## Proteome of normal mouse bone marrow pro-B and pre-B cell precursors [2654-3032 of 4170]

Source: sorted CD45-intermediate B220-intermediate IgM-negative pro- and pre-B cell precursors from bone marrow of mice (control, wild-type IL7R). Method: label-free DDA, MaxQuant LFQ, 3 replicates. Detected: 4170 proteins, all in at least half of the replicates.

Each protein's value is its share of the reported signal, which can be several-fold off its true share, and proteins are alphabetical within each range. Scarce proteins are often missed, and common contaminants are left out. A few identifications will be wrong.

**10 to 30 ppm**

| symbol | accession |
| --- | --- |
| Aacs | Q9D2R0 |
| Aarsd1 | Q3THG9 |
| Aatf | Q9JKX4 |
| Abcf3 | Q8K268 |
| Abr | Q5SSL4 |
| Abraxas2 | Q3TCJ1 |
| Actr10 | Q9QZB7 |
| Actr5 | Q80US4 |
| Adgrg1 | Q8K209 |
| Adissp | Q9D1K7 |
| Ado | Q6PDY2 |
| Akr7a2 | Q8CG76 |
| Alkbh5 | Q3TSG4 |
| Alpl | P09242 |
| Ampd2 | Q9DBT5 |
| Ankrd28 | Q505D1 |
| Ano6 | Q6P9J9 |
| Anxa2 | P07356 |
| Araf | P04627 |
| Arhgap18 | Q8K0Q5 |
| Arid3a | Q62431 |
| Arl2 | Q9D0J4 |
| Armc6 | Q8BNU0 |
| Atad5 | Q4QY64 |
| Atg3 | Q9CPX6 |
| Atp2a1 | Q8R429 |
| Atp6v1d | P57746 |
| Atp6v1f | Q9D1K2 |
| Atxn3 | Q9CVD2 |
| Bag5 | Q8CI32 |
| Bcr | Q6PAJ1 |
| Bles03 | Q8VD62 |
| Brd8 | Q8R3B7 |
| Bri3bp | Q8BXV2 |
| Cactin | Q9CS00 |
| Camp | P51437 |
| Cand2 | Q6ZQ73 |
| Ccdc22 | Q9JIG7 |
| Ccdc97 | Q9DBT3 |
| Ccnd3 | P30282 |
| Ccz1 | Q8C1Y8 |
| Cd74 | P04441 |
| Cd79b | P15530 |
| Cdc45 | Q9Z1X9 |
| Cdk5rap3 | Q99LM2 |
| Cds2 | Q99L43 |
| Cfap20 | Q8BTU1 |
| Chd2 | E9PZM4 |
| Chlsn | Q9CXL3 |
| Chrac1 | Q9JKP8 |
| Clcn5 | Q9WVD4 |
| Clk3 | O35492 |
| Clp1 | Q99LI9 |
| Cmc2 | Q8K199 |
| Cnot6l | Q8VEG6 |
| Cnpy3 | Q9DAU1 |
| Coasy | Q9DBL7 |
| Cog4 | Q8R1U1 |
| Col1a1 | P11087 |
| Cpt2 | P52825 |
| Crk | Q64010 |
| Crot | Q9DC50 |
| Cryl1 | Q99KP3 |
| Ctss | O70370 |
| Dars2 | Q8BIP0 |
| Dcakd | Q8BHC4 |
| Dctpp1 | Q9QY93 |
| Ddx52 | Q8K301 |
| Ddx54 | Q8K4L0 |
| Decr1 | Q9CQ62 |
| Dgcr8 | Q9EQM6 |
| Dimt1 | Q9D0D4 |
| Dnaja3 | Q99M87 |
| Dnajc21 | E9Q8D0 |
| Dpm1 | O70152 |
| Dpm3 | Q9D1Q4 |
| Dr1 | Q91WV0 |
| Dsn1 | Q9CYC5 |
| Dyrk1a | Q61214 |
| Ebp | P70245 |
| Efl1 | Q8C0D5 |
| Ehd2 | Q8BH64 |
| Eif2d | Q61211 |
| Eif4a2 | P10630 |
| Eif4enif1 | Q9EST3 |
| Eipr1 | Q8K0G5 |
| Emc3 | Q99KI3 |
| Eml3 | Q8VC03 |
| Enoph1 | Q8BGB7 |
| Ep300 | B2RWS6 |
| Eps8 | Q08509 |
| Ergic1 | Q9DC16 |
| Ermp1 | Q3UVK0 |
| Esyt2 | Q3TZZ7 |
| Exoc2 | Q9D4H1 |
| Exoc4 | O35382 |
| Exoc8 | Q6PGF7 |
| Fbxl12 | Q9EPX5 |
| Fcgr2 | P08101 |
| Fhod1 | Q6P9Q4 |
| Fibp | Q9JI19 |
| Gabarapl2 | P60521 |
| Galk2 | Q68FH4 |
| Galnt1 | O08912 |
| Galnt7 | Q80VA0 |
| Gbe1 | Q9D6Y9 |
| Get4 | Q9D1H7 |
| Gfpt1 | P47856 |
| Gimap1 | P70224 |
| Gins1 | Q9CZ15 |
| Gins2 | Q9D600 |
| Gmeb1 | Q9JL60 |
| Gnl2 | Q99LH1 |
| Grcc10 | O35127 |
| Gsk3a | Q2NL51 |
| Gsr | P47791 |
| Gtf3c2 | Q8BL74 |
| Guf1 | Q8C3X4 |
| Gyg1 | Q9R062 |
| Haus3 | Q8QZX2 |
| Hbb-b1/Hbb-b2 | P02088 |
| Hdac3 | O88895 |
| Hdhd2 | Q3UGR5 |
| Herpud1 | Q9JJK5 |
| Hexb | P20060 |
| Ifi30 | Q9ESY9 |
| Igbp1 | Q61249 |
| Igf2r | Q07113 |
| Igll1 | P20764 |
| Imp3 | Q921Y2 |
| Ints2 | Q80UK8 |
| Ints6 | Q6PCM2 |
| Irf8 | P23611 |
| Itch | Q8C863 |
| Itga4 | Q00651 |
| Itgal | P24063 |
| Itpr2 | Q9Z329 |
| Kat8 | Q9D1P2 |
| Keap1 | Q9Z2X8 |
| Klf13 | Q9JJZ6 |
| Klhdc4 | Q921I2 |
| Klhl6 | Q6V595 |
| Kpna6 | O35345 |
| Lactb | Q9EP89 |
| Lamtor2 | Q9JHS3 |
| Lamtor5 | Q9D1L9 |
| Larp4 | Q8BWW4 |
| Lbh | Q9CX60 |
| Ldah | Q8BVA5 |
| Limd1 | Q9QXD8 |
| Lpxn | Q99N69 |
| Lrch3 | Q8BVU0 |
| Lrrc8c | Q8R502 |
| Lsg1 | Q3UM18 |
| Magt1 | Q9CQY5 |
| Mak16 | Q8BGS0 |
| Man2c1 | Q91W89 |
| Maoa | Q64133 |
| Map2k3 | O09110 |
| Map2k4 | P47809 |
| Map4k2 | Q61161 |
| Mapk3 | Q63844 |
| Mapre2 | Q8R001 |
| Marchf5 | Q3KNM2 |
| Max | P28574 |
| Mbnl3 | Q8R003 |
| Mcat | Q8R3F5 |
| Meaf6 | Q2VPQ9 |
| Mecr | Q9DCS3 |
| Med23 | Q80YQ2 |
| Med24 | Q99K74 |
| Mettl1 | Q9Z120 |
| Mgat1 | P27808 |
| Micos13 | Q8R404 |
| Mier1 | Q5UAK0 |
| Mlh1 | Q9JK91 |
| Mnat1 | P51949 |
| Mon2 | Q80TL7 |
| Mov10 | P23249 |
| Mpc2 | Q9D023 |
| Mrfap1 | Q9CQL7 |
| Mrpl1 | Q99N96 |
| Mrpl14 | Q9D1I6 |
| Mrpl19 | Q9D338 |
| Mrpl21 | Q9D1N9 |
| Mrpl24 | Q9CQ06 |
| Mrpl41 | Q9CQN7 |
| Mrpl47 | Q8K2Y7 |
| Mrpl49 | Q9CQ40 |
| Mrpl53 | Q9D1H8 |
| Mrpl9 | Q99N94 |
| Mrps17 | Q9CQE3 |
| Mrps34 | Q9JIK9 |
| Mrps7 | Q80X85 |
| Msh3 | P13705 |
| Mthfd2 | P18155 |
| Mtmr12 | Q80TA6 |
| Mvp | Q9EQK5 |
| Mycbp2 | Q7TPH6 |
| Myh8 | P13542 |
| Naa35 | Q6PHQ8 |
| Naa40 | Q8VE10 |
| Nat2 | P50295 |
| Ncstn | P57716 |
| Ndrg1 | Q62433 |
| Ndufb6 | Q3UIU2 |
| Nedd9 | O35177 |
| Nek9 | Q8K1R7 |
| Nelfe | P19426 |
| Nfs1 | Q9Z1J3 |
| Nip7 | Q9CXK8 |
| Nle1 | Q8VEJ4 |
| Nmd3 | Q99L48 |
| Noc2l | Q9WV70 |
| Nol10 | Q5RJG1 |
| Nol11 | Q8BJW5 |
| Nol9 | Q3TZX8 |
| Nop16 | Q9CPT5 |
| Nsd3 | Q6P2L6 |
| Nsrp1 | Q5NCR9 |
| Nup43 | P59235 |
| Nup58 | Q8R332 |
| Nusap1 | Q9ERH4 |
| Oard1 | Q8R5F3 |
| Osbpl11 | Q8CI95 |
| Otub2 | Q9CQX0 |
| Paip2 | Q9D6V8 |
| Pask | Q8CEE6 |
| Pcyox1 | Q9CQF9 |
| Pcyt1a/Pcyt1b | P49586 |
| Pdhx | Q8BKZ9 |
| Pfkfb1/Pfkfb4 | P70266 |
| Pgm3 | Q9CYR6 |
| Pias1 | O88907 |
| Pip4k2a | O70172 |
| Plcl2 | Q8K394 |
| Plekho2 | Q8K124 |
| Pno1 | Q9CPS7 |
| Polb | Q8K409 |
| Polm | Q9JIW4 |
| Polr2l | P62876 |
| Pom121 | Q8K3Z9 |
| Pon2 | Q62086 |
| Ppif | Q99KR7 |
| Ppil3 | Q9D6L8 |
| Ppp1cc | P63087 |
| Ppp3cb | P48453 |
| Ppp3r1 | Q63810 |
| Prkaca | P05132 |
| Prkag1 | O54950 |
| Prkdc | P97313 |
| Prrc1 | Q3UPH1 |
| Psmg3 | Q9CZH3 |
| Psmg4 | P0C7N9 |
| Pten | O08586 |
| Ptgr3 | Q8BGC4 |
| Ptpn7 | Q8BUM3 |
| Pts | Q9R1Z7 |
| Pus1 | Q9WU56 |
| Pwp2 | Q8BU03 |
| Q80X32 | Q80X32 |
| Rad51ap1 | Q8C551 |
| Rap2c | Q8BU31 |
| Rbm33 | Q9CXK9 |
| Rbmx | Q9WV02 |
| Rbpj | P31266 |
| Rbx1 | P62878 |
| Rcl1 | Q9JJT0 |
| Reps1 | O54916 |
| Rexo4 | Q6PAQ4 |
| Rfk | Q8CFV9 |
| Rigi | Q6Q899 |
| Riox1 | Q9JJF3 |
| Ripor2 | Q80U16 |
| Rngtt | O55236 |
| Rpf1 | Q7TND5 |
| Rpf2 | Q9JJ80 |
| Rprd1a | Q8VDS4 |
| Rraga/Rragb | Q80X95 |
| Rrp1b | Q91YK2 |
| Rrp8 | Q9DB85 |
| Rrs1 | Q9CYH6 |
| Rtf2 | Q99K95 |
| Rwdd1 | Q9CQK7 |
| Sap30 | O88574 |
| Sbf1 | Q6ZPE2 |
| Scyl1 | Q9EQC5 |
| Scyl2 | Q8CFE4 |
| Sdcbp | O08992 |
| Sec11c | Q9D8V7 |
| Selenof | Q9ERR7 |
| Setd3 | Q91WC0 |
| Sfswap | Q3USH5 |
| Sfxn3 | Q91V61 |
| Sirt1 | Q923E4 |
| Slc25a1 | Q8JZU2 |
| Slc25a10 | Q9QZD8 |
| Slc25a13 | Q9QXX4 |
| Slc29a1 | Q9JIM1 |
| Slirp | Q9D8T7 |
| Smyd5 | Q3TYX3 |
| Snf8 | Q9CZ28 |
| Sp2 | Q9D2H6 |
| Spr | Q64105 |
| Sptlc2 | P97363 |
| Sqstm1 | Q64337 |
| Srp19 | Q9D7A6 |
| Ssna1 | Q9JJ94 |
| Stat5b | P42232 |
| Steep1 | Q8VDP2 |
| Strip1 | Q8C079 |
| Stx12 | Q9ER00 |
| Stx4 | P70452 |
| Stx8 | O88983 |
| Supt4h1a/Supt4h1b | P63271 |
| Syvn1 | Q9DBY1 |
| Taf6 | Q62311 |
| Taf9 | Q8VI33 |
| Tamm41 | Q3TUH1 |
| Tasor | Q69ZR9 |
| Tbc1d10b | Q8BHL3 |
| Tbc1d13 | Q8R3D1 |
| Tbc1d17 | Q8BYH7 |
| Tbl2 | Q9R099 |
| Tbrg4 | Q91YM4 |
| Tes | P47226 |
| Them6 | Q80ZW2 |
| Themis2 | Q91YX0 |
| Timm17b | Q9Z0V7 |
| Tk1 | P04184 |
| Tle4/Tle1 | Q62441 |
| Tmem11 | Q8BK08 |
| Tmem209 | Q8BRG8 |
| Tnfaip8l2 | Q9D8Y7 |
| Tp53rkb | Q99PW4 |
| Tprg1l | Q9DBS2 |
| Tpx2 | A2APB8 |
| Trappc11 | B2RXC1 |
| Trir | Q9D735 |
| Trmt5 | Q9D0C4 |
| Trmt6 | Q8CE96 |
| Trmt61a | Q80XC2 |
| Tsg101 | Q61187 |
| Tspan14 | Q8QZY6 |
| Ttc1 | Q91Z38 |
| Ttc38 | A3KMP2 |
| Tubb2b/Tubb2a | Q9CWF2 |
| Tut1 | Q8R3F9 |
| Twf1 | Q91YR1 |
| Uaca | Q8CGB3 |
| Ubac2 | Q8R1K1 |
| Ube2a | Q9Z255 |
| Ube2e3/Ube2e2 | P52483 |
| Ube2g1 | P62254 |
| Ube4a | E9Q735 |
| Ubr2 | Q6WKZ8 |
| Ubxn6 | Q99PL6 |
| Uck2 | Q99PM9 |
| Utp23 | Q9CX11 |
| Utp25 | Q8BTT6 |
| Utp3 | Q9JI13 |
| Utp4 | Q8R2N2 |
| Utp6 | Q8VCY6 |
| Vps11 | Q91W86 |
| Vps16 | Q920Q4 |
| Vps35l | Q8BWQ6 |
| Vps4a | Q8VEJ9 |
| Washc5 | Q8C2E7 |
| Wdr4 | Q9EP82 |
| Wdr46 | Q9Z0H1 |
| Wdr73 | Q9CWR1 |
| Wdr91 | Q7TMQ7 |
| Wipi2 | Q80W47 |
| Ythdf2 | Q91YT7 |
| Zbtb7a | O88939 |
| Zfpm1 | O35615 |
| Znf148 | Q61624 |
| Znf593 | Q9DB42 |
| Znrd2 | P56873 |